== Arabidopsis thaliana CCD1 (Carotenoid 9,10(9',10')-cleavage dioxygenase 1) ==

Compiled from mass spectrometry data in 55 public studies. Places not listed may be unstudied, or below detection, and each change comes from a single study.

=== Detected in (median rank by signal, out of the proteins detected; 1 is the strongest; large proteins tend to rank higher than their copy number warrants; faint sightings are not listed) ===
- leaf epidermis | no. 540 of 3700 (1 study)
- cell suspension culture | no. 620 of 4800 (1 study)
- leaf epidermis (Arabidopsis thaliana with Fusarium graminearum) | no. 620 of 3600 (1 study)
- shoot | no. 810 of 4400 (5 studies, 630 to 1800)
- seed | no. 1200 of 7800 (1 study)
- leaf | no. 830 of 2600 (14 studies, middle half 550 to 1000)
- whole plant | no. 1100 of 4600 (5 studies, 310 to 3800)
- seedling (Arabidopsis thaliana with Actinacidiphila cocklensis) | no. 810 of 2400 (1 study)
- seedling (Arabidopsis thaliana with Actinacidiphila bryophytorum) | no. 830 of 2400 (1 study)
- seedling | no. 1200 of 4500 (14 studies, middle half 670 to 1500)
- dry seed | no. 930 of 2800 (1 study)
- rosette | no. 1300 of 3800 (3 studies, 660 to 1500)
- root | no. 2100 of 5700 (6 studies, 1200 to 2600)
- mature pollen | no. 1800 of 3700 (1 study)
- cultured cells | no. 2400 of 5100 (2 studies, 390 to 4400)

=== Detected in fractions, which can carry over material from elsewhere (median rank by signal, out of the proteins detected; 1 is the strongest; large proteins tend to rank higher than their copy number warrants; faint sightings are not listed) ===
- leaf, membranes | no. 120 of 2000 (2 studies, 49 to 190)
- seed, polysomes | no. 390 of 5300 (1 study)
- seed, monosomes | no. 540 of 6300 (1 study)
- cultured cells, clathrin-coated vesicles | no. 580 of 3400 (1 study)
- chloroplasts | no. 1100 of 3700 (1 study)

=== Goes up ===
- Cvi-0 vs Col-0, imbibed seeds, monosomal fraction [seeds of Arabidopsis thaliana accession Cvi-0 vs seeds of Arabidopsis thaliana accession Col-0]: 1.9x (n=3)
- 24 h white light vs 0 h (etiolated) [whole seedlings of Arabidopsis thaliana Col-0 grown 3 days in the dark]: 2.3x (n=3)
- 48 h white light vs 0 h (etiolated) [whole seedlings of Arabidopsis thaliana Col-0 grown 3 days in the dark]: 3.2x (n=3)
- 72 h white light vs 0 h (etiolated) [whole seedlings of Arabidopsis thaliana Col-0 grown 3 days in the dark]: 3.1x (n=3)
- 96 h white light vs 0 h (etiolated) [whole seedlings of Arabidopsis thaliana Col-0 grown 3 days in the dark]: 3.5x (n=3)
- heterozygous uS10c deletion vs wild type [3-day-old Arabidopsis thaliana seedlings]: 2.1x (n=3)
- light-grown vs dark-grown [Arabidopsis thaliana cell suspension cultures]: 1.6x (n=4)

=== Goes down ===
- pNHP2 line vs wild type [leaves of 28-day-old Arabidopsis thaliana plants]: 1.6x (n=3)
- lincomycin vs untreated, in Col-0 [6-day-old Arabidopsis thaliana Col-0 seedlings]: 1.9x (n=3)
- carbon starvation vs control with carbon [Arabidopsis thaliana Col-0 plants]: 1.9x (n=4)
- carbon starvation vs control with carbon, in atg5 knockout [Arabidopsis thaliana plants]: 1.6x (n=4)
- carbon starvation vs control with carbon, in atg7 knockout [Arabidopsis thaliana plants]: 1.8x (n=4)
- carbon starvation vs control with carbon, in atg8 nine-gene mutant [Arabidopsis thaliana plants]: 1.8x (n=4)

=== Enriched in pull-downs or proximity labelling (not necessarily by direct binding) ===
- SWP73B-YFP pull-down vs YFP-only control [anti-GFP pull-downs from three-week-old Arabidopsis thaliana plants]: 2.6x (n=6)
- SWP73A-YFP pull-down vs YFP-only control [anti-GFP pull-downs from three-week-old Arabidopsis thaliana plants]: 2.1x (n=6)
- SWI3D-YFP pull-down vs YFP-only control [anti-GFP pull-downs from three-week-old Arabidopsis thaliana plants]: 2.3x (n=3)